== 5575777 – MIR domain-containing protein, Aedes aegypti ==

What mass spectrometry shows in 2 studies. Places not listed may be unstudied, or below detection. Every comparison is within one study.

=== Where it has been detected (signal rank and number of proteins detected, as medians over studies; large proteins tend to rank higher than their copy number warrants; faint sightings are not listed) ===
Aag-2 cells (Aedes aegypti with Chikungunya virus) [#780 of 1300 (1 study)]
midgut [#1300 of 2900 (1 study)]
Aag-2 cells [#990 of 1400 (1 study)]